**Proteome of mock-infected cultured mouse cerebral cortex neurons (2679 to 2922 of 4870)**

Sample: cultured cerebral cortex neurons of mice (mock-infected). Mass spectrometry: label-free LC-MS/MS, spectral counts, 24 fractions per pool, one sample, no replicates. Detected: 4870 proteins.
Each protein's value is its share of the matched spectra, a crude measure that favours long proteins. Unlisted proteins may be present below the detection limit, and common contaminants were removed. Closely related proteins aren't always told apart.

2679. Lrrc58, Leucine-rich repeat-containing protein 58	78 ppm
2680. Wdr44, WD repeat-containing protein 44	78 ppm
2681. Rbp1, Retinol-binding protein 1	73 ppm
2682. Hagh, Hydroxyacylglutathione hydrolase, mitochondrial	73 ppm
2683. Sec11a, Signal peptidase complex catalytic subunit SEC11A	73 ppm
2684. Asap1, Arf-GAP with SH3 domain, ANK repeat and PH domain-containing protein 1	73 ppm
2685. Ascc3, Activating signal cointegrator 1 complex subunit 3	73 ppm
2686. Mrps9, Small ribosomal subunit protein uS9m	73 ppm
2687. Eci1, Enoyl-CoA delta isomerase 1, mitochondrial	73 ppm
2688. Faah, Fatty-acid amide hydrolase 1	73 ppm
2689. Klhdc4, Kelch domain-containing protein 4	73 ppm
2690. Armcx3, Armadillo repeat-containing X-linked protein 3	73 ppm
2691. Armc8, Armadillo repeat-containing protein 8	73 ppm
2692. Ints7, Integrator complex subunit 7	73 ppm
2693. Hddc2, 5'-deoxynucleotidase HDDC2	73 ppm
2694. Snrpg, Small nuclear ribonucleoprotein G	73 ppm
2695. Cog6, Conserved oligomeric Golgi complex subunit 6	73 ppm
2696. Acsf2, Medium-chain acyl-CoA ligase ACSF2, mitochondrial	73 ppm
2697. Eipr1, EARP and GARP complex-interacting protein 1	73 ppm
2698. Cyth2, Cytohesin-2	73 ppm
2699. Tle1/Tle4, Transducin-like enhancer protein 1	73 ppm
2700. Cetn2, Centrin-2	73 ppm
2701. Plgrkt, Plasminogen receptor (KT)	73 ppm
2702. Creld1, Protein disulfide isomerase Creld1	73 ppm
2703. Cog4, Conserved oligomeric Golgi complex subunit 4	73 ppm
2704. Ftsj3, pre-rRNA 2'-O-ribose RNA methyltransferase FTSJ3	73 ppm
2705. Rfc3, Replication factor C subunit 3	73 ppm
2706. Phf2, Lysine-specific demethylase PHF2	73 ppm
2707. Psd2, PH and SEC7 domain-containing protein 2	73 ppm
2708. Shoc2, Leucine-rich repeat protein SHOC-2	73 ppm
2709. Csnk1e, Casein kinase I isoform epsilon	73 ppm
2710. Dnaaf9, Dynein axonemal assembly factor 9	73 ppm
2711. Cap2, Adenylyl cyclase-associated protein 2	73 ppm
2712. Fgd4, FYVE, RhoGEF and PH domain-containing protein 4	73 ppm
2713. Naa30, N-alpha-acetyltransferase 30	73 ppm
2714. Otud4, OTU domain-containing protein 4	73 ppm
2715. Lrsam1, E3 ubiquitin-protein ligase LRSAM1	73 ppm
2716. Polr2e, DNA-directed RNA polymerases I, II, and III subunit RPABC1	73 ppm
2717. Hpca/Hpcal1/Ncald, Neuron-specific calcium-binding protein hippocalcin	73 ppm
2718. Camk1d, Calcium/calmodulin-dependent protein kinase type 1D	73 ppm
2719. Suclg2, Succinate--CoA ligase [GDP-forming] subunit beta, mitochondrial	73 ppm
2720. Rps6ka1, Ribosomal protein S6 kinase alpha-1	73 ppm
2721. Mcrip1, Mapk-regulated corepressor-interacting protein 1	73 ppm
2722. Polr2d, DNA-directed RNA polymerase II subunit RPB4	73 ppm
2723. Tubb1, Tubulin beta-1 chain	73 ppm
2724. Ly6h, Lymphocyte antigen 6H	73 ppm
2725. Setdb1, Histone-lysine N-methyltransferase SETDB1	73 ppm
2726. Exoc6, Exocyst complex component 6	73 ppm
2727. Ankib1, Ankyrin repeat and IBR domain-containing protein 1	73 ppm
2728. Gpatch8, G patch domain-containing protein 8	73 ppm
2729. Med24, Mediator of RNA polymerase II transcription subunit 24	73 ppm
2730. Rnf114, E3 ubiquitin-protein ligase RNF114	73 ppm
2731. Cdk9, Cyclin-dependent kinase 9	73 ppm
2732. Samd4b, Protein Smaug homolog 2	73 ppm
2733. Nfs1, Cysteine desulfurase	73 ppm
2734. Ubr7, Putative E3 ubiquitin-protein ligase UBR7	73 ppm
2735. Rnf14, E3 ubiquitin-protein ligase RNF14	73 ppm
2736. Comt, Catechol O-methyltransferase	73 ppm
2737. Tubg1/Tubg2, Tubulin gamma-1 chain	73 ppm
2738. Nfix, Nuclear factor 1 X-type	73 ppm
2739. Ddx3y, ATP-dependent RNA helicase DDX3Y	73 ppm
2740. Ptms, Parathymosin	73 ppm
2741. Ndufa3, NADH dehydrogenase [ubiquinone] 1 alpha subcomplex subunit 3	73 ppm
2742. Nagk, N-acetyl-D-glucosamine kinase	73 ppm
2743. Gle1, mRNA export factor GLE1	73 ppm
2744. Acsl1, Long-chain-fatty-acid--CoA ligase 1	73 ppm
2745. Sphkap, A-kinase anchor protein SPHKAP	73 ppm
2746. Tom1, Target of Myb1 membrane trafficking protein	73 ppm
2747. Agrn, Agrin	73 ppm
2748. Ilk, Scaffold protein ILK	73 ppm
2749. Ikbkb, Inhibitor of nuclear factor kappa-B kinase subunit beta	73 ppm
2750. Grcc10, Protein C10	73 ppm
2751. Itch, E3 ubiquitin-protein ligase Itchy	73 ppm
2752. Timm13, Mitochondrial import inner membrane translocase subunit Tim13	73 ppm
2753. Katnb1, Katanin p80 WD40 repeat-containing subunit B1	73 ppm
2754. Uhrf1, E3 ubiquitin-protein ligase UHRF1	73 ppm
2755. Psmf1, Proteasome inhibitor PI31 subunit	73 ppm
2756. Dnttip2, Deoxynucleotidyltransferase terminal-interacting protein 2	73 ppm
2757. Ltn1, E3 ubiquitin-protein ligase listerin	73 ppm
2758. Vps29, Vacuolar protein sorting-associated protein 29	73 ppm
2759. Trmt6, tRNA (adenine(58)-N(1))-methyltransferase non-catalytic subunit TRM6	73 ppm
2760. Cend1, Cell cycle exit and neuronal differentiation protein 1	73 ppm
2761. Tbc1d15, TBC1 domain family member 15	73 ppm
2762. Lrrfip2, Leucine-rich repeat flightless-interacting protein 2	73 ppm
2763. Pigs, GPI-anchor transamidase component PIGS	73 ppm
2764. Mrpl40, Large ribosomal subunit protein mL40	73 ppm
2765. P4ha1, Prolyl 4-hydroxylase subunit alpha-1	73 ppm
2766. Bcl9l, B-cell CLL/lymphoma 9-like protein	73 ppm
2767. Rragc, Ras-related GTP-binding protein C	73 ppm
2768. Nipsnap3b, Protein NipSnap homolog 3B	73 ppm
2769. Erc2, ERC protein 2	73 ppm
2770. Fads1, Acyl-CoA (8-3)-desaturase	73 ppm
2771. Syn3, Synapsin-3	73 ppm
2772. Sbds, Ribosome maturation protein SBDS	73 ppm
2773. Jmy, Junction-mediating and -regulatory protein	73 ppm
2774. Prkar1b, cAMP-dependent protein kinase type I-beta regulatory subunit	73 ppm
2775. Smcr8, Guanine nucleotide exchange protein SMCR8	73 ppm
2776. Nit2, Omega-amidase NIT2	73 ppm
2777. Srp19, Signal recognition particle 19 kDa protein	73 ppm
2778. Pacsin2, Protein kinase C and casein kinase substrate in neurons protein 2	73 ppm
2779. Nosip, Nitric oxide synthase-interacting protein	73 ppm
2780. Ap3m2, AP-3 complex subunit mu-2	73 ppm
2781. Srsf9, Serine/arginine-rich splicing factor 9	73 ppm
2782. Nipsnap2, Protein NipSnap homolog 2	73 ppm
2783. Itfg1, T-cell immunomodulatory protein	69 ppm
2784. Katnal1, Katanin p60 ATPase-containing subunit A-like 1	69 ppm
2785. Q9CYI0, Protein Njmu-R1	69 ppm
2786. Fis1, Mitochondrial fission 1 protein	69 ppm
2787. Nol4l, Nucleolar protein 4-like	69 ppm
2788. Nelfe, Negative elongation factor E	69 ppm
2789. Herc4, Probable E3 ubiquitin-protein ligase HERC4	69 ppm
2790. Paxbp1, PAX3- and PAX7-binding protein 1	69 ppm
2791. Rabgap1l, Rab GTPase-activating protein 1-like	69 ppm
2792. Supv3l1, ATP-dependent RNA helicase SUPV3L1, mitochondrial	69 ppm
2793. Adpgk, ADP-dependent glucokinase	69 ppm
2794. Ppp2r2d, Serine/threonine-protein phosphatase 2A 55 kDa regulatory subunit B delta isoform	69 ppm
2795. Pfkfb2, 6-phosphofructo-2-kinase/fructose-2,6-bisphosphatase 2	69 ppm
2796. Fam234b, Protein FAM234B	69 ppm
2797. Mcf2l, Guanine nucleotide exchange factor DBS	69 ppm
2798. H2bc21/H2bu2/H2bc26, Histone H2B type 2-E	69 ppm
2799. H2ac21/H2ax, Histone H2A type 2-B	69 ppm
2800. Gpc2, Glypican-2	69 ppm
2801. Rab21, Ras-related protein Rab-21	69 ppm
2802. Armh3, Armadillo-like helical domain-containing protein 3	69 ppm
2803. R3hcc1, R3H and coiled-coil domain-containing protein 1	69 ppm
2804. Map9, Microtubule-associated protein 9	69 ppm
2805. Hypk, Huntingtin-interacting protein K	69 ppm
2806. Tcp11l1, T-complex protein 11-like protein 1	69 ppm
2807. Atg7, Ubiquitin-like modifier-activating enzyme ATG7	69 ppm
2808. Dph2, 2-(3-amino-3-carboxypropyl)histidine synthase subunit 2	69 ppm
2809. Polr2h, DNA-directed RNA polymerases I, II, and III subunit RPABC3	69 ppm
2810. Ccz1, Vacuolar fusion protein CCZ1 homolog	69 ppm
2811. Ahcyl2, Putative adenosylhomocysteinase 3	69 ppm
2812. Atp5pf, ATP synthase peripheral stalk subunit F6, mitochondrial	69 ppm
2813. Gpx1, Glutathione peroxidase 1	69 ppm
2814. Cdc37l1, Hsp90 co-chaperone Cdc37-like 1	69 ppm
2815. Map1lc3b, Microtubule-associated protein 1 light chain 3 beta	69 ppm
2816. Slc8a1, Sodium/calcium exchanger 1	69 ppm
2817. Ndufs5, NADH dehydrogenase [ubiquinone] iron-sulfur protein 5	69 ppm
2818. Lgalsl, Galectin-related protein	69 ppm
2819. Tfam, Transcription factor A, mitochondrial	69 ppm
2820. Zmiz1, Zinc finger MIZ domain-containing protein 1	69 ppm
2821. Pik3c3, Phosphatidylinositol 3-kinase catalytic subunit type 3	69 ppm
2822. Med23, Mediator of RNA polymerase II transcription subunit 23	69 ppm
2823. Magi2, Membrane-associated guanylate kinase, WW and PDZ domain-containing protein 2	69 ppm
2824. Zswim8, Zinc finger SWIM domain-containing protein 8	69 ppm
2825. Arfgap3, ADP-ribosylation factor GTPase-activating protein 3	69 ppm
2826. Ngef, Ephexin-1	69 ppm
2827. Nol10, Nucleolar protein 10	69 ppm
2828. Ckmt1, Creatine kinase U-type, mitochondrial	69 ppm
2829. Rab2b, Ras-related protein Rab-2B	69 ppm
2830. Atl3, Atlastin-3	69 ppm
2831. Maz, Myc-associated zinc finger protein	69 ppm
2832. Rundc3a, RUN domain-containing protein 3A	69 ppm
2833. Slc32a1, Vesicular inhibitory amino acid transporter	69 ppm
2834. Meis1/Meis2, Homeobox protein Meis1	69 ppm
2835. Uap1, UDP-N-acetylhexosamine pyrophosphorylase	69 ppm
2836. Gtf3c5, General transcription factor 3C polypeptide 5	69 ppm
2837. Pdcl3, Phosducin-like protein 3	69 ppm
2838. Fbxo21, F-box only protein 21	69 ppm
2839. Grm5, Metabotropic glutamate receptor 5	69 ppm
2840. Sars2, Serine--tRNA ligase, mitochondrial	69 ppm
2841. Tubgcp2, Gamma-tubulin complex component 2	69 ppm
2842. Sobp, Sine oculis-binding protein homolog	69 ppm
2843. Tceal5, Transcription elongation factor A protein-like 5	69 ppm
2844. Prpf38a, Pre-mRNA-splicing factor 38A	69 ppm
2845. Smap1, Stromal membrane-associated protein 1	69 ppm
2846. Thoc3, THO complex subunit 3	69 ppm
2847. Ptpn12, Tyrosine-protein phosphatase non-receptor type 12	69 ppm
2848. Stambp, STAM-binding protein	69 ppm
2849. Stmn3, Stathmin-3	69 ppm
2850. Med17, Mediator of RNA polymerase II transcription subunit 17	69 ppm
2851. Gnl3l, Guanine nucleotide-binding protein-like 3-like protein	69 ppm
2852. Dhfr, Dihydrofolate reductase	69 ppm
2853. Nt5c3b, 7-methylguanosine phosphate-specific 5'-nucleotidase	69 ppm
2854. Bicd2, Protein bicaudal D homolog 2	69 ppm
2855. Ampd2, AMP deaminase 2	69 ppm
2856. Znf598, E3 ubiquitin-protein ligase ZNF598	69 ppm
2857. Mark2, Serine/threonine-protein kinase MARK2	69 ppm
2858. Atcay, Caytaxin	69 ppm
2859. Pcid2, PCI domain-containing protein 2	69 ppm
2860. Kazn, Kazrin	69 ppm
2861. Thra, Thyroid hormone receptor alpha	69 ppm
2862. Ndufb11, NADH dehydrogenase [ubiquinone] 1 beta subcomplex subunit 11, mitochondrial	69 ppm
2863. Pcif1, mRNA (2'-O-methyladenosine-N(6)-)-methyltransferase	69 ppm
2864. Triobp, TRIO and F-actin-binding protein	69 ppm
2865. Hmg20a, High mobility group protein 20A	69 ppm
2866. Heatr3, HEAT repeat-containing protein 3	69 ppm
2867. Cdk13, Cyclin-dependent kinase 13	69 ppm
2868. Pitpnm2, Membrane-associated phosphatidylinositol transfer protein 2	69 ppm
2869. Pmm1/Pmm2, Phosphomannomutase 1	69 ppm
2870. Cadm1, Cell adhesion molecule 1	69 ppm
2871. Shc3, SHC-transforming protein 3	69 ppm
2872. Myo16, Unconventional myosin-XVI	69 ppm
2873. Dop1b, Protein DOP1B	69 ppm
2874. Mrpl19, Large ribosomal subunit protein bL19m	69 ppm
2875. Ado, 2-aminoethanethiol dioxygenase	69 ppm
2876. Slc12a2, Solute carrier family 12 member 2	69 ppm
2877. Cpeb4, Cytoplasmic polyadenylation element-binding protein 4	69 ppm
2878. Arhgap5, Rho GTPase-activating protein 5	69 ppm
2879. Usp8, Ubiquitin carboxyl-terminal hydrolase 8	69 ppm
2880. Fndc3a, Fibronectin type-III domain-containing protein 3A	69 ppm
2881. Mtmr9, Myotubularin-related protein 9	69 ppm
2882. Wdr70, WD repeat-containing protein 70	69 ppm
2883. Atox1, Copper transport protein ATOX1	69 ppm
2884. Eif2b1, Translation initiation factor eIF2B subunit alpha	69 ppm
2885. Dlg4, Disks large homolog 4	69 ppm
2886. Dap3, Small ribosomal subunit protein mS29	69 ppm
2887. Tmod3, Tropomodulin-3	69 ppm
2888. Abhd17c, Alpha/beta hydrolase domain-containing protein 17C	69 ppm
2889. Arglu1, Arginine and glutamate-rich protein 1	65 ppm
2890. Brd2, Bromodomain-containing protein 2	65 ppm
2891. Gpcpd1, Glycerophosphocholine phosphodiesterase GPCPD1	65 ppm
2892. Pip4k2a, Phosphatidylinositol 5-phosphate 4-kinase type-2 alpha	65 ppm
2893. Sirt5, NAD-dependent protein deacylase sirtuin-5, mitochondrial	65 ppm
2894. Bysl, Bystin	65 ppm
2895. Wdr46, WD repeat-containing protein 46	65 ppm
2896. Spg21, Maspardin	65 ppm
2897. Coil, Coilin	65 ppm
2898. Rmdn3, Regulator of microtubule dynamics protein 3	65 ppm
2899. Zmat2, Zinc finger matrin-type protein 2	65 ppm
2900. Ddx51, ATP-dependent RNA helicase DDX51	65 ppm
2901. Taf6, Transcription initiation factor TFIID subunit 6	65 ppm
2902. Raf1, RAF proto-oncogene serine/threonine-protein kinase	65 ppm
2903. Pex14, Peroxisomal membrane protein PEX14	65 ppm
2904. Tollip, Toll-interacting protein	65 ppm
2905. Prrc1, Protein PRRC1	65 ppm
2906. Rrs1, Ribosome biogenesis regulatory protein homolog	65 ppm
2907. Ift122, Intraflagellar transport protein 122 homolog	65 ppm
2908. Rab9a, Ras-related protein Rab-9A	65 ppm
2909. Sptlc2, Serine palmitoyltransferase 2	65 ppm
2910. Pik3r4, Phosphoinositide 3-kinase regulatory subunit 4	65 ppm
2911. Vamp7, Vesicle-associated membrane protein 7	65 ppm
2912. Trappc5, Trafficking protein particle complex subunit 5	65 ppm
2913. Ncaph, Condensin complex subunit 2	65 ppm
2914. Bola1, BolA-like protein 1	65 ppm
2915. Tgs1, Trimethylguanosine synthase	65 ppm
2916. Ppp2cb, Serine/threonine-protein phosphatase 2A catalytic subunit beta isoform	65 ppm
2917. Fez1, Fasciculation and elongation protein zeta-1	65 ppm
2918. Gfus, GDP-L-fucose synthase	65 ppm
2919. Fhl1, Four and a half LIM domains protein 1	65 ppm
2920. Abi2, Abl interactor 2	65 ppm
2921. Ccnt1, Cyclin-T1	65 ppm
2922. Q91V76, Ester hydrolase C11orf54 homolog	65 ppm